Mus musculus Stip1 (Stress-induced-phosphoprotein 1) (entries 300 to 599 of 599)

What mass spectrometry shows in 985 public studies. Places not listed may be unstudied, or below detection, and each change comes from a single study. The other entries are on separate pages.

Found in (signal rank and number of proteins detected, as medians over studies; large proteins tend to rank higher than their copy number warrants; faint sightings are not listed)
triceps brachii muscle — #360 of 2000 (1 study)
intestinal epithelial cells — #700 of 7300 (1 study)
bone marrow stromal cells — #230 of 800 (1 study)
Paneth cells (Mus musculus with Salmonella enterica) — #570 of 4600 (1 study)
tendon — #460 of 3000 (2 studies, 140 to 780)
splenic red pulp macrophages — #690 of 6400 (1 study)
trachea — #320 of 1300 (1 study)
monocytic MDSCs — #400 of 1900 (1 study)
bone marrow myeloid cells — #160 of 300 (1 study)
ileum — #370 of 1600 (3 studies, 300 to 600)
colon absorptive progenitor cells — #380 of 1600 (1 study)
myeloid-derived suppressor cells — #180 of 340 (1 study)
quadriceps muscle — #540 of 3100 (3 studies, 200 to 800)
colon epithelium (Mus musculus with Citrobacter rodentium) — #780 of 6300 (1 study)
bone marrow-derived dendritic cells — #530 of 2900 (2 studies, 510 to 550)
circle of Willis — #630 of 4000 (1 study)
small mesenteric artery — #330 of 1100 (1 study)
gastrocnemius muscle — #560 of 3100 (6 studies, 340 to 610)
prostate — #560 of 3100 (2 studies, 540 to 580)
cecal submucosal edema — #460 of 2100 (1 study)
bone marrow-derived dendritic cells (Mus musculus with Murine coronavirus) — #530 of 2600 (1 study)
dentate gyrus — #660 of 3800 (2 studies, 640 to 670)
cancer-associated fibroblasts — #800 of 5500 (1 study)
middle cerebral artery — #350 of 1100 (1 study)
glomerulus — #700 of 4200 (5 studies, 400 to 1200)
gonadal white adipocytes — #950 of 7600 (1 study)
bronchoalveolar lavage fluid — #470 of 1900 (2 studies, 240 to 700)
hippocampal slice culture — #460 of 1800 (1 study)
small intestine epithelium — #720 of 4200 (2 studies, 670 to 780)
sperm — #760 of 4600 (2 studies, 750 to 760)
tibialis anterior muscle — #490 of 1900 (4 studies, 460 to 620)
skin — #590 of 2600 (4 studies, 320 to 770)
pulmonary artery smooth muscle cells — #540 of 2200 (1 study)
colon enterocytes — #470 of 1500 (1 study)
superior mesenteric artery — #610 of 2400 (1 study)
saliva — #710 of 2700 (1 study)
spinal cord macrophages — #1300 of 8400 (1 study)
cardiomyocytes — #590 of 1800 (3 studies, 190 to 760)
mini-oocytes — #1100 of 6000 (1 study)
bone marrow-derived macrophages (Mus musculus with Mycobacterium avium) — #680 of 2100 (1 study)
skeletal muscle fibers — #610 of 1700 (2 studies, 560 to 650)
seminal vesicle — #370 of 560 (1 study)
gastric epithelial cells — #1000 of 4400 (1 study)
kidney cortex — #650 of 1700 (2 studies, 360 to 950)
tear fluid — #570 of 1300 (2 studies, 540 to 600)
cornea (Mus musculus with Homo sapiens) — #460 of 830 (1 study)
colon secretory progenitor cells — #540 of 1100 (1 study)
cornea — #510 of 1000 (2 studies, 440 to 590)
colon tuft cells — #470 of 830 (1 study)
gonadal white adipose tissue — #540 of 1000 (1 study)
kidney tubules — #1300 of 6100 (2 studies, 1100 to 1500)
cerebral microvessels — #820 of 2300 (1 study)
blood plasma — #720 of 1400 (3 studies, 370 to 890)
urine — #870 of 2000 (1 study)
hippocampal graft (Homo sapiens with Mus musculus) — #1700 of 7600 (1 study)
liver-recruited macrophages — #1400 of 4600 (1 study)
ascites — #770 of 1500 (2 studies, 550 to 980)
ileum (Mus musculus with Schistosoma mansoni) — #660 of 1100 (1 study)
lung endothelial cells — #610 of 900 (1 study)
lacrimal gland — #820 of 1500 (1 study)
cortical thymic epithelial cells — #1200 of 2900 (1 study)
cerebrospinal fluid — #1100 of 1900 (3 studies, 880 to 1100)
intestinal crypts — #1500 of 3800 (2 studies, 680 to 2300)
type II pneumocytes — #1000 of 1600 (1 study)
pancreatic ductal adenocarcinoma xenograft (Homo sapiens with Mus musculus) — #1900 of 2800 (1 study)
mammary xenograft tumor (Homo sapiens with Mus musculus) — #4000 of 8100 (1 study)

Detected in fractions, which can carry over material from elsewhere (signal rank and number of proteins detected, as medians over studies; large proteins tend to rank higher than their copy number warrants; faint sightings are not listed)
MH-S cells, extracellular vesicles — #33 of 4300 (1 study)
brain endothelial cells, extracellular vesicles — #37 of 4900 (1 study)
embryonic stem cells, cytosol — #55 of 3300 (1 study)
liver, post-nuclear supernatant — #62 of 3800 (1 study)
small intestinal epithelial cells, cytosol — #74 of 4900 (1 study)
C2C12 cells, cytoplasm — #97 of 6900 (1 study)
primary myoblasts, cytoplasm — #75 of 3800 (1 study)
blood plasma, extracellular vesicles — #51 of 1500 (1 study)
mesothelial cells, cytosol — #99 of 4200 (1 study)
MIN6 cells, culture medium — #55 of 1100 (1 study)
iKras PDAC cells, OOPS organic phase — #91 of 2600 (1 study)
brain, synaptoneurosomes — #120 of 4300 (1 study)
triceps brachii muscle, soluble fraction — #48 of 720 (1 study)
epiblast stem cells, chromatin — #120 of 4000 (1 study)
Renca cells, extracellular vesicles — #55 of 840 (1 study)
4T1 cells, extracellular vesicles — #66 of 1100 (1 study)
pancreas, soluble fraction — #130 of 4000 (1 study)
hepatic stellate cells, cytosol — #120 of 3100 (1 study)
cerebral cortex, cytosol — #190 of 8200 (1 study)
stem cells, chromatin — #140 of 4300 (1 study)
hippocampus, cytosol — #200 of 7800 (1 study)
skeletal muscle, cytosol — #99 of 1500 (1 study)
embryonic fibroblasts, cytoplasm — #120 of 2000 (1 study)
gastrocnemius muscle, soluble fraction — #180 of 4300 (1 study)
retina outer nuclear layer, outer nuclear layer — #160 of 3200 (1 study)
pancreatic cancer cells, culture medium — #150 of 2800 (1 study)
testis, 80S ribosomes — #100 of 1400 (1 study)
MC38 cells, culture medium — #120 of 1800 (1 study)
retina photoreceptor segments, photoreceptor segments — #160 of 3000 (1 study)
early differentiated embryonic stem cells, chromatin — #190 of 4200 (1 study)
hippocampus, soluble fraction — #120 of 1500 (1 study)
cerebral cortex, synaptoneurosomes — #230 of 5500 (2 studies, 140 to 330)
spinal cord, insoluble fraction — #200 of 3800 (1 study)
brain endothelial cells, culture medium — #150 of 2000 (1 study)
E0771 LM2 cells, plasma membrane — #190 of 3300 (1 study)
lung, soluble fraction — #150 of 1900 (1 study)
frontal cortex, synaptosomes — #200 of 3000 (1 study)
pancreatic cancer cell lines, culture medium — #94 of 650 (1 study)
dermal microvascular endothelial cells, extracellular vesicles — #210 of 3300 (1 study)
cortical neuron neurites, neurites — #250 of 4500 (1 study)
bone marrow, cytoplasm — #320 of 7300 (1 study)
brain, synaptic vesicles — #210 of 3100 (1 study)
lung, nuclear extract — #340 of 7400 (1 study)
Neuro-2a cells, soluble fraction — #140 of 1300 (1 study)
blood serum, depleted of abundant proteins — #170 of 1700 (2 studies, 150 to 190)
cortical neuron soma, soma — #320 of 5800 (1 study)
Melan-a cells, culture medium — #120 of 850 (1 study)
astrocytes, culture medium — #260 of 3400 (1 study)
SCLC cells, extracellular vesicles — #220 of 2300 (1 study)
cytotoxic T cells, culture medium — #150 of 1000 (1 study)
liver, nuclear extract — #370 of 6500 (1 study)
Tm1 cells, culture medium — #140 of 940 (1 study)
cancer-associated fibroblasts, culture medium — #290 of 3400 (1 study)
bone marrow neutrophils, neutrophil extracellular traps — #340 of 4600 (1 study)
cortical cultures, culture medium (Mus musculus with Human alphaherpesvirus 1) — #260 of 2600 (1 study)
inferior colliculus, synaptosome-enriched P2 fraction — #350 of 4700 (1 study)
brain, mitochondria — #270 of 2700 (2 studies, 220 to 320)
lung, insoluble fraction — #230 of 2000 (1 study)
kidney, nuclear extract — #440 of 7200 (1 study)
bone marrow neutrophils, neutrophil extracellular traps (Mus musculus with SFTS virus) — #340 of 4200 (1 study)
embryonic fibroblasts, membranes — #330 of 3700 (1 study)
skeletal muscle, soluble fraction — #300 of 3100 (1 study)
embryonic stem cells, chromatin — #320 of 3500 (3 studies, 210 to 610)
striatum synaptosomes, synaptosomes — #290 of 2500 (1 study)
primary hepatocytes, culture medium — #300 of 2900 (1 study)
embryonic fibroblasts, culture medium — #270 of 2300 (2 studies, 220 to 320)
brown adipose tissue, mitochondria — #380 of 4300 (1 study)
embryonic stem cells, ribosome pellet — #160 of 730 (1 study)
small intestinal epithelial cells, membranes — #480 of 6400 (1 study)
brain, synaptosomes — #250 of 1800 (1 study)
liver, cytoplasm — #480 of 6600 (1 study)
cortical neurons, membranes — #260 of 1900 (1 study)
cytotoxic T cells, extracellular vesicles — #140 of 590 (1 study)
T-cell blasts, exosomes — #360 of 3100 (1 study)
cortical cultures, culture medium — #320 of 2500 (1 study)
striatum, synaptosomes — #570 of 7800 (1 study)
mesothelial cells, membranes — #510 of 6000 (1 study)
T cells, extracellular vesicles — #170 of 620 (1 study)
GT1-7 cells, light organelle pellet — #400 of 3500 (1 study)
iKras PDAC cells, RNA-bound proteins (OOPS interface) — #310 of 2200 (1 study)
synaptosomes — #320 of 2300 (2 studies, 280 to 370)
GT1-7 cells, mitochondria — #400 of 3400 (1 study)
heart, membranes — #480 of 4900 (1 study)
8661 pancreatic cancer cells, culture medium — #350 of 2600 (1 study)
striatum, extracellular vesicles — #200 of 790 (1 study)
hippocampus, FACS-sorted mossy fiber synaptosomes — #360 of 2400 (1 study)
cortical neurons, axons — #250 of 1100 (1 study)
9091 pancreatic cancer cells, culture medium — #390 of 2700 (1 study)
embryonic stem cells, ribosome-associated proteins — #200 of 730 (1 study)
hippocampus, P2 membrane fraction — #400 of 2900 (1 study)
B16-F10 cells, protein aggregates — #280 of 1400 (1 study)
fibroblasts, culture medium — #330 of 1900 (2 studies, 250 to 410)
C2C12 myotubes, culture medium — #270 of 1200 (1 study)
gonadal white adipocytes, culture medium — #640 of 6900 (1 study)
T-cell blasts, T-cell immunological synaptosomes — #450 of 3300 (1 study)
brain, membranes — #480 of 3700 (4 studies, 130 to 550)
hippocampus, synaptosomes — #510 of 3900 (6 studies, 170 to 820)
brain microvessels, microvascular fragments — #780 of 9100 (1 study)
brain, nucleus — #460 of 3100 (1 study)
cerebellar neurons, axons — #280 of 1100 (1 study)
cerebral cortex, synaptosomes — #690 of 6400 (2 studies, 450 to 930)
dermal fibroblasts, culture medium — #290 of 1100 (2 studies, 110 to 470)
bone marrow c-Kit+ cells, culture medium — #280 of 1000 (1 study)
heart left ventricle, soluble fraction — #540 of 3800 (1 study)
dental epithelium, nucleus — #390 of 2000 (1 study)
embryonic stem cells, nucleus — #590 of 4200 (3 studies, 240 to 880)
RAW264.7 cells, extracellular vesicles — #280 of 930 (1 study)
brain and spinal cord, myelin — #610 of 4400 (1 study)
primary hepatocytes, insoluble fraction — #440 of 2200 (1 study)
TKE2 cells, extracellular vesicles — #330 of 1200 (1 study)
hepatic stellate cells, membranes — #600 of 3900 (1 study)
liver, nucleus — #520 of 2800 (1 study)
cerebral cortex, synaptic fraction — #420 of 1700 (1 study)
cerebellum, synaptic membranes — #590 of 3000 (1 study)
Engelbreth-Holm-Swarm sarcoma, extracellular matrix — #430 of 1600 (1 study)
hepatocytes, culture medium — #400 of 1400 (1 study)
MC3T3-E1 cells, matrix vesicles — #440 of 1600 (1 study)
induced regulatory T cells, cell surface — #550 of 2400 (1 study)
embryonic stem cells, nuclear extract — #650 of 3200 (2 studies, 320 to 980)
bone marrow, membranes — #1100 of 8500 (1 study)
liver, membranes — #680 of 3500 (1 study)
neocortex, 80S ribosomes — #550 of 2200 (1 study)
J774 macrophages, light membranes — #650 of 3100 (1 study)
striatum, synaptic membranes — #590 of 2400 (1 study)
RAW264.7 cells, phagosomes — #640 of 2800 (1 study)
hippocampus, synaptic membranes — #680 of 2900 (1 study)
C2C12 cells, nucleus — #970 of 5800 (1 study)
brain, extracellular vesicles — #710 of 2900 (2 studies, 370 to 1000)
retina, membranes — #920 of 4200 (1 study)
liver, extracellular matrix — #780 of 2800 (1 study)

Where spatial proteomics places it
cytosol — E14TG2a cells, RAW264.7 cells

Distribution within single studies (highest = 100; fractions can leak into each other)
brain 100, liver 61, kidney 45
thymus 100, spleen 50, lung 21, kidney 2
skeletal muscle 100, muscle-tendon junction 95, tendon 47
BV-2 cells 100, cultured microglia 71, microglia 36
brain 100, liver 68, kidney 53
brain 100, skeletal muscle 97, heart 79, liver 75, down to lung 34
fractions of neural stem cells: cytosol 100, whole 55, nucleus 11
fractions of 4T1 cells: 2800 g pellet 100, large extracellular vesicles 97, blebbisomes 48, small extracellular vesicles 37, down to motile vesicles 23

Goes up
adipocyte-derived extracellular vesicles from epididymal white adipose tissue of male C57BL/6J mice, isolated by ultracentrifugation | obese vs lean mice, ultracentrifugation-isolated AdEVs | 1.9-fold (n=4)
primary B cells from mouse lymph nodes | activated vs naive | 1.7-fold (n=3)
CD19+ B cells sorted from lymph nodes of adult C57BL/6 mice | LPS and IL-4 (24 h) vs naive | 1.7-fold (n=3)
B cells purified from lymph nodes of adult C57BL/6 mice | anti-CD40 + IL-4 (40 h) vs naive | 1.5-fold (n=3)
B cells purified from lymph nodes of adult C57BL/6 mice | anti-IgM (40 h) vs naive | 1.9-fold (n=3)
B cells purified from lymph nodes of adult C57BL/6 mice | anti-IgM + anti-CD40 (40 h) vs naive | 2.1-fold (n=3)
B cells purified from lymph nodes of adult C57BL/6 mice | anti-IgM + anti-CD40 + IL-4 (40 h) vs naive | 2-fold (n=3)
B cells purified from lymph nodes of adult C57BL/6 mice | anti-IgM + IL-4 (40 h) vs naive | 1.6-fold (n=3)
blood plasma of haptoglobin-knockout mice | 5 days after Trypanosoma brucei brucei infection vs before infection, in haptoglobin-knockout mice | 2.1-fold (n=4)
epididymal visceral white adipose tissue of mice | 4 weeks high-fat diet then 4 weeks chow vs 8 weeks regular chow | 1.6-fold (n=5)
hearts of 26-day-old Bud23 fl/fl mice | Bud23 knockout (Mck-Cre) vs Cre-negative littermate control | 1.5-fold (n=3)
heart tissue of mice | heterozygous Chchd10 mutant knock-in vs wild type | 1.6-fold (n=4)
heart of mice fed regular chow or nicotinamide riboside chow | Taz knockout vs wild type, both on regular chow | 1.9-fold (n=6)
intestinal epithelial cells isolated from the colon of mice | wild-type Citrobacter rodentium infection vs uninfected | 1.3-fold (n=2)
liver of LAP-tTA/tetO-MYC mice | MYC-driven hepatocellular carcinoma (MYC on) vs normal liver (MYC off) | 2.6-fold (n=9)
liver of adult C57BL/6 mice | NRF1 knockout vs control | 1.7-fold (n=12)
cytoplasmic fraction of livers from 3-month-old C57BL/6 mice | hepatocyte-specific Atg7 knockout vs control | 1.5-fold
cultured primary mouse mast cells | IL-4 vs untreated | 1.6-fold (n=4)
cultured primary mouse mast cells | IL-4 and IL-33 vs untreated | 1.6-fold (n=4)
mouse NIH-3T3 fibroblasts | valinomycin vs vehicle | 1.9-fold (n=3)
phagosomes isolated from RAW264.7 mouse macrophages | IFN-γ activation vs resting | 2.2-fold (n=3)
tears of adult female mice | corneal abrasion (18 h) vs basal, in Pax6+/+ mice | 1.5-fold (n=5)
tears of adult male mice | corneal abrasion (18 h) vs basal, in Pax6+/+ mice | 1.5-fold (n=5)

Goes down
conditioned medium of lethally irradiated mouse 3T3-J2 fibroblast feeder cells | low-quality vs standard-quality feeder layer, medium at 16 h | 2-fold (n=3)
aorta of Ldlr-deficient mice | high-fat diet vs regular chow diet, 6 months | 1.7-fold (n=4)
single pre-implantation mouse embryos | mTOR inhibitor (5 days) vs normal E4.5 | 1.6-fold (n=4)
brain of mice | aged vs postnatal day 25 | 1.6-fold (n=3)
bronchoalveolar lavage fluid of mice | LPS (48 h) vs unchallenged, mannose receptor knockout mice | 2.9-fold
EpCAM+ colonic epithelial cells sorted from distal colon of C57BL/6 mice | wild-type C. rodentium-attached cells (6 dpi) vs uninfected | 1.7-fold (n=3)
EpCAM+ colonic epithelial cells sorted from distal colon of C57BL/6 mice | CRM12 C. rodentium-attached cells (6 dpi) vs uninfected | 1.7-fold (n=3)
EpCAM+ colonic epithelial cells sorted from distal colon of C57BL/6 mice | C. rodentium-attached vs non-attached cells, wild-type infection at 6 dpi | 1.6-fold (n=3)
EpCAM+ colonic epithelial cells sorted from distal colon of C57BL/6 mice | C. rodentium-attached vs non-attached cells, CRM12 infection at 6 dpi | 1.6-fold (n=3)
mouse embryonic fibroblasts and early iPSC colonies during reprogramming with Yamanaka factors | CYLD-deficient vs wild-type, day 3 of reprogramming | 1.8-fold (n=3)
mouse embryonic fibroblasts and early iPSC colonies during reprogramming with Yamanaka factors | CYLD-deficient vs wild-type, day 4 of reprogramming | 1.7-fold (n=3)
ribosome-associated proteins enriched by RAPIDASH from mouse E14 embryonic stem cells vs ribosome-containing sucrose cushion pellet from mouse E14 embryonic stem cells | RAPIDASH eluate vs sucrose cushion pellet | 1.5-fold (n=3)
gastrocnemius muscle of adult male mice | COX10 knockout vs wild type | 1.7-fold (n=3)
hearts of C57BL/6J mice | Ant1 knockout vs wild type | quantified only in wild type (n=3)
neutrophils differentiated from mouse Hoxb8 cells for 4 days vs mouse Hoxb8 cell-derived progenitors, before differentiation | day 4 neutrophils vs day 0 progenitors, control cells | 1.9-fold (n=3)
liver of C57BL/6N-background mice | Apc/Smad4 intestinal cancer cachexia vs wild-type littermates, females | 1.4-fold (n=2)
liver of BALB/c nude mice | SEKI melanoma xenograft cachexia vs tumour-free controls, females | 1.4-fold (n=2)
liver of BALB/c nude mice | SEKI melanoma xenograft cachexia vs tumour-free controls, males | 1.3-fold (n=2)
quiescent primary lung fibroblasts from mice, grown to confluence in culture | 32 °C vs 37 °C, both in 350 mOsm/l medium | 1.4-fold (n=2)
oocyte-like cells (mini-oocytes) induced in culture from mouse embryonic stem cells vs fully grown oocytes collected from ovaries of mice | 4F mini-oocytes (day 21) vs in vivo fully grown oocytes | 2.4-fold (n=3)
oocyte-like cells (mini-oocytes) induced in culture from mouse embryonic stem cells vs fully grown oocytes collected from ovaries of mice | 8F mini-oocytes (day 21) vs in vivo fully grown oocytes | 2.2-fold (n=3)
mouse NIH/3T3 fibroblasts | cycloheximide vs control | 2-fold (n=4)
primary hepatocytes isolated from liver of adult male C57BL/6NTac mice and 2D-cultured vs liver of adult male C57BL/6NTac mice | 24 h 2D culture of primary hepatocytes vs whole liver | 2.2-fold (n=8)

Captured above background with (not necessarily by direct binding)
BiCAP GFP-trap pull-downs of FAM134B1-Venus fragment complexes from C2C12 myotubes | doxycycline-induced V2 complementation vs no doxycycline | 2.3-fold (n=4)
Strep-Tactin pull-downs from short-term expanded primary CD4+ T cells of mice | CD5-OST pull-down vs wild-type control pull-down, not stimulated | 3.1-fold (n=3)
Strep-Tactin pull-downs from short-term expanded primary CD4+ T cells of mice | CD5-OST pull-down vs wild-type control pull-down, anti-CD3 and anti-CD4 stimulation for 30 s | 2.1-fold (n=3)
Strep-Tactin pull-downs from short-term expanded primary CD4+ T cells of mice | CD5-OST pull-down vs wild-type control pull-down, anti-CD3 and anti-CD4 stimulation for 300 s | 2.8-fold (n=3)
Strep-Tactin pull-downs from primary CD4+ T cells of mice | CD2-OST pull-down vs untagged wild-type control, non-stimulated | 2-fold (n=3)
affinity pull-downs from cultured mouse cells | wild-type bait pull-down vs control pull-down | 130-fold (n=3)
affinity pull-downs from cultured mouse cells | TBK1 pull-down vs GFP alone | 4.8-fold (n=8)
affinity pull-downs from cultured mouse cells | TUBA4A pull-down vs GFP alone | 130-fold (n=8)
anti-GR ChIP pull-downs from mouse embryonic fibroblasts | anti-GR pull-down vs IgG pull-down, in wild-type cells | 3.3-fold (n=3)
streptavidin pull-downs of biotinylated proteins from mouse im-PSC-C2 pancreatic fibroblasts | BirA*-ILK proximity labelling vs BirA* control | 4.8-fold (n=3)
anti-GR chromatin pull-downs from liver of mice on a low-fat diet vs anti-IgG chromatin pull-downs from liver of mice on a low-fat diet | GR ChIP vs IgG ChIP, low-fat diet | quantified only in LF GR (n=3)
streptavidin pull-downs from medial forebrain bundle of adult mice with APEX2 expressed in dopaminergic neurons | APEX2 labeling vs APEX2-negative control | 2.1-fold (n=4)
streptavidin pull-downs from mouse N2a cells stably expressing myc-APEX2-CCNF | APEX2-CCNF biotinylation with biotin-phenol vs without biotin-phenol | 26-fold (n=3)
anti-HA pull-downs from mouse N2a cells stably expressing HA-FLAG-tagged proteins | HA-FLAG-CCNF pull-down vs HA-FLAG-TBC1D7 pull-down | 3.7-fold (n=3)
pull-downs with biotinylated peptides from sciatic nerve axoplasm of mice | R3 peptide pull-down vs A3 control peptide pull-down | quantified only in R3 peptide (n=3)
sciatic nerve axoplasm of mice, pulled down with biotinylated RNA | B2 SINE 3' fragment RNA pull-down vs biotin-only pull-down | 2.4-fold (n=3)
streptavidin pull-downs from ventral midbrain of adult mice with APEX2 expressed in dopaminergic neurons | APEX2 labeling vs APEX2-negative control | 3.7-fold (n=4)

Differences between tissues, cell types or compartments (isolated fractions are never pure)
extracellular vesicles from mouse 4T1 breast cancer cells | MoVes vs large EVs | 4.9-fold lower (n=3)
Mus musculus brain | pericentric heterochromatin vs whole nuclei, brain | 47-fold lower (n=3)
Mus musculus | brain capillary fraction vs whole brain lysate | 6.1-fold lower (n=4)
Mus musculus | isolated brain endothelial cells vs full brain tissue | 2-fold lower (n=4)
Mus musculus | GFP-positive interneurons vs GFP-negative cells, both from sham mice | 2-fold higher (n=6)
Mus musculus | kidney vs brain | 2.2-fold lower (n=2)
Mus musculus | kidney vs brain | 1.9-fold lower (n=2)
Mus musculus nuclear extract | kidney vs liver, ZT10 | 1.9-fold lower (n=3)
Mus musculus | abscess vs cortex, 4 days post infection | 2.7-fold higher (n=3)
Mus musculus | liver vs brain | 1.6-fold lower (n=2)
Mus musculus liver | pericentric heterochromatin vs whole nuclei, liver | quantified only in liver nuclei (n=3)
Mus musculus | liver vs brain | 1.5-fold lower (n=2)
Mus musculus | lung vs kidney | 7.3-fold higher (n=3)
Mus musculus membranes | lung vs liver | 2.1-fold lower (n=3)
mouse neural stem cells | nucleus vs whole cell input | 4.8-fold lower (n=4)
mouse neural stem cells | nucleus vs cytosol | 8.6-fold lower (n=4)
Mus musculus | epithelial cell-enriched fraction vs whole jejunum tissue | 1.6-fold lower (n=9)
Mus musculus T-cell blasts | TIS vs parental cell lysate | 1.9-fold lower (n=3)
soleus muscle of mice, dissected into parts | tendon vs central muscle | 2-fold lower (n=4)
soleus muscle of mice, dissected into parts | tendon vs muscle-tendon junction | 2.1-fold lower (n=4)
Mus musculus | thymus vs spleen | 1.7-fold higher (n=3)

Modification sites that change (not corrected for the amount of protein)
S16 phosphorylation (Q60864): mouse 3T3-L1 adipocytes differentiated in culture | insulin (100 nM, 10 min) vs no insulin, in control cells | 1.6-fold higher (n=6)
S16 phosphorylation (Q60864): mouse 3T3-L1 adipocytes differentiated in culture | chronic insulin vs untreated, both insulin-stimulated | 1.6-fold higher (n=4)
S16 phosphorylation (Q60864): mouse 3T3-L1 adipocytes differentiated in culture | chronic insulin vs untreated, both unstimulated | 2.6-fold higher (n=4)
S16 phosphorylation (Q60864): quiescent primary lung fibroblasts from mice, grown to confluence in culture | 450 mOsm/l medium vs 350 mOsm/l control, both at 37 °C | 1.3-fold higher (n=2)
S16 phosphorylation (Q60864): quiescent primary lung fibroblasts from mice, grown to confluence in culture | 32 °C vs 37 °C, both in 350 mOsm/l medium | 1.6-fold lower (n=2)
S164 phosphorylation (Q60864): cultured hippocampal neurons from mouse embryos (DIV21) | high KCl (56 mM, 5 min) vs low KCl (5.6 mM, 5 min) | 3-fold higher (n=4)
S481 phosphorylation (Q60864): mouse 3T3-L1 adipocytes differentiated in culture | TNF vs untreated, both unstimulated | 1.6-fold higher (n=4)
S481 phosphorylation (Q60864): mouse Ba/F3 pro-B cells expressing JAK2 | EPO vs untreated, wild-type JAK2 | 2.6-fold lower (n=4)
S481 phosphorylation (Q60864): ULK1/ULK2 double knockout mouse embryonic fibroblasts | HBSS starvation (1 h) vs fed DMEM, in ULK1-re-expressing cells | 2.2-fold higher (n=5)
S481 phosphorylation (Q60864): quiescent primary lung fibroblasts from mice, grown to confluence in culture | 32 °C vs 37 °C, both in 350 mOsm/l medium | 2.2-fold lower (n=2)
Y296 phosphotyrosine (Q60864): mouse NMuMG mammary epithelial cells stably expressing the indicated construct | Fgfr2 lacking exon 18 vs full-length Fgfr2 | 2.1-fold lower (n=3)